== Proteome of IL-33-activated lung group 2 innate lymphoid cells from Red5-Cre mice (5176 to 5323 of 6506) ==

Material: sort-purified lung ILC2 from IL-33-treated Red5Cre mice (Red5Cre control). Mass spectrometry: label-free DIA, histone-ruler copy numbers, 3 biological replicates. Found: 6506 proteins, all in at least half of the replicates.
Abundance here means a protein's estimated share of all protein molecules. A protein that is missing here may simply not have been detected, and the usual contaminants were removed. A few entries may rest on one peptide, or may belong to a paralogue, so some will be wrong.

Rank	Symbol	Accession	Amount (ppm)	Seen in
5176	Srcap	A0A087WNL7	0.48	3/3
5177	Neu3	Q9JMH7	0.48	3/3
5178	Atp11b	Q6DFW5	0.48	3/3
5179	Tinf2	Q9QXG9	0.48	3/3
5180	Bgn	P28653	0.47	3/3
5181	Hirip3	Q8BLH7	0.47	3/3
5182	Zcchc4	Q8BKW4	0.47	3/3
5183	Ankrd28	Q505D1	0.47	3/3
5184	Os9	Q8K2C7	0.47	3/3
5185	Fam210a	Q8BGY7	0.47	3/3
5186	Kifbp	Q6ZPU9	0.47	3/3
5187	Mrps18b	Q99N84	0.47	3/3
5188	Xiap	Q60989	0.47	3/3
5189	Pten	O08586	0.47	3/3
5190	Il27ra	O70394	0.47	3/3
5191	Ap4s1	Q9WVL1	0.47	3/3
5192	Kif21b	Q9QXL1	0.47	3/3
5193	Kbtbd4	Q8R179	0.47	3/3
5194	Mfn1	Q811U4	0.47	3/3
5195	Hps6	Q8BLY7	0.46	3/3
5196	Rad51ap1	Q8C551	0.46	3/3
5197	Senp6	Q6P7W0	0.46	3/3
5198	Vwa8	Q8CC88	0.46	3/3
5199	Ubr1	O70481	0.46	3/3
5200	Sntb2	Q61235	0.46	3/3
5201	Kdelr2	Q9CQM2	0.46	3/3
5202	Slbp	P97440	0.46	2/3
5203	Slc30a5	Q8R4H9	0.46	3/3
5204	Rbm45	Q8BHN5	0.46	3/3
5205	Tgs1	Q923W1	0.46	3/3
5206	Shkbp1	Q6P7W2	0.46	3/3
5207	Cldn5	O54942	0.46	3/3
5208	Acsl1	P41216	0.46	3/3
5209	Npc1	O35604	0.46	3/3
5210	Rnf170	Q8CBG9	0.46	3/3
5211	Utrn	E9Q6R7	0.46	3/3
5212	Mlx	O08609	0.46	3/3
5213	Ric1	Q69ZJ7	0.46	3/3
5214	Map2k5	Q9WVS7	0.46	3/3
5215	Vps52	Q8C754	0.46	3/3
5216	Mcub	Q810S1	0.46	3/3
5217	Rtn4ip1	Q924D0	0.46	3/3
5218	Zcrb1	Q9CZ96	0.46	3/3
5219	Pole4	Q9CQ36	0.46	3/3
5220	Tbc1d5	Q80XQ2	0.45	3/3
5221	Pcmtd1	P59913	0.45	3/3
5222	Rusf1	Q91W34	0.45	3/3
5223	Kdm1b	Q8CIG3	0.45	3/3
5224	Snx15	Q91WE1	0.45	2/3
5225	Smad1	P70340	0.45	3/3
5226	Tmem68	Q9D850	0.45	3/3
5227	Actn1	Q7TPR4	0.45	3/3
5228	Zer1	Q80ZJ6	0.45	3/3
5229	Fdft1	P53798	0.45	3/3
5230	Rsbn1	Q80T69	0.45	3/3
5231	Uxt	Q9WTZ0	0.45	3/3
5232	Slc35b4	Q8CIA5	0.45	3/3
5233	Ankmy2	Q3TPE9	0.44	3/3
5234	Sit1	Q8C503	0.44	3/3
5235	Gramd1b	Q80TI0	0.44	3/3
5236	Gtpbp10	Q8K013	0.44	3/3
5237	Kdm2b	Q6P1G2	0.44	3/3
5238	Skap2	Q3UND0	0.44	3/3
5239	Prx	O55103	0.44	3/3
5240	Ccnl1	Q52KE7	0.44	3/3
5241	Serping1	P97290	0.44	3/3
5242	Snx18	Q91ZR2	0.44	3/3
5243	Zdhhc3	Q8R173	0.44	3/3
5244	Mllt6	B1AR09	0.44	3/3
5245	Kbtbd2	G3X9X1	0.44	3/3
5246	Rnf25	Q9QZR0	0.44	3/3
5247	Slc35a1	Q61420	0.44	3/3
5248	Gpatch8	A2A6A1	0.44	3/3
5249	Asb3	Q9WV72	0.44	3/3
5250	Gatad1	Q920S3	0.44	3/3
5251	Srgn	P13609	0.44	2/3
5252	Aff4	Q9ESC8	0.43	3/3
5253	Uvrag	Q8K245	0.43	3/3
5254	Ess2	O70279	0.43	3/3
5255	Lsm11	Q8BUV6	0.43	3/3
5256	Tmem106b	Q80X71	0.43	3/3
5257	Ccdc71	Q8VEG0	0.43	3/3
5258	Msh3	P13705	0.43	3/3
5259	Taf13	P61216	0.43	3/3
5260	Ddb2	Q99J79	0.43	3/3
5261	Il1r2	P27931	0.43	3/3
5262	Polr2m	Q6P6I6	0.42	3/3
5263	Slc9a1	Q61165	0.42	3/3
5264	Alkbh3	Q8K1E6	0.42	3/3
5265	Poc5	Q9DBS8	0.42	3/3
5266	Clpb	Q60649	0.42	3/3
5267	Rchy1	Q9CR50	0.42	3/3
5268	Trim34a	Q99PP6	0.42	3/3
5269	Rfxap	Q8VCG9	0.42	3/3
5270	Sh2d3c	Q9QZS8	0.42	3/3
5271	Sc5d	O88822	0.42	2/3
5272	Pbk	Q9JJ78	0.42	3/3
5273	Tmem41a	Q9D8U2	0.42	3/3
5274	Cep135	Q6P5D4	0.42	3/3
5275	Supt7l	Q9CZV5	0.42	3/3
5276	Plekha5	E9Q6H8	0.42	3/3
5277	Vipr2	P41588	0.42	3/3
5278	Pop7	Q9DCH2	0.42	3/3
5279	Cfb	P04186	0.42	3/3
5280	Vav2	Q60992	0.42	3/3
5281	Znrf1	Q91V17	0.42	3/3
5282	Cass4	Q08EC4	0.41	3/3
5283	Gcc2	Q8CHG3	0.41	3/3
5284	Adprm	Q99KS6	0.41	3/3
5285	Prg3	Q9JL95	0.41	3/3
5286	Pan2	Q8BGF7	0.41	3/3
5287	Csnk1g1	Q8BTH8	0.41	3/3
5288	Ptpn13	Q64512	0.41	3/3
5289	Tnfaip3	Q60769	0.41	3/3
5290	Ifit1	Q64282	0.41	3/3
5291	Foxo3	Q9WVH4	0.41	3/3
5292	Fndc3a	Q8BX90	0.41	3/3
5293	Cks1b	P61025	0.41	2/3
5294	Atf6b	O35451	0.41	3/3
5295	Pigb	Q9JJQ0	0.4	3/3
5296	Armh3	Q6PD19	0.4	3/3
5297	Bcas3	Q8CCN5	0.4	3/3
5298	Ilrun	Q3TT38	0.4	3/3
5299	Ca4	Q64444	0.4	3/3
5300	Camkk2	Q8C078	0.4	3/3
5301	Mlf2	Q99KX1	0.4	3/3
5302	Epc1	Q8C9X6	0.4	3/3
5303	Papss2	O88428	0.4	3/3
5304	Rpusd4	Q9CWX4	0.4	3/3
5305	Rab24	P35290	0.4	3/3
5306	Gpsm1	Q6IR34	0.4	3/3
5307	Dpagt1	P42867	0.4	3/3
5308	Cep152	A2AUM9	0.4	3/3
5309	Cyp4v2	Q9DBW0	0.4	3/3
5310	Abcb10	Q9JI39	0.4	3/3
5311	Riok3	Q9DBU3	0.4	3/3
5312	Aqp5	Q9WTY4	0.39	3/3
5313	Vps13c	Q8BX70	0.39	3/3
5314	Pelo	Q80X73	0.39	3/3
5315	Oma1	Q9D8H7	0.39	3/3
5316	Fhl1	P97447	0.39	3/3
5317	Ltf	P08071	0.39	3/3
5318	Gatb	Q99JT1	0.39	3/3
5319	Zmym2	Q9CU65	0.39	3/3
5320	Pbx2	O35984	0.39	3/3
5321	Cst7	O89098	0.39	2/3
5322	Pot1	Q91WC1	0.39	3/3
5323	Bicra	F8VPZ9	0.39	3/3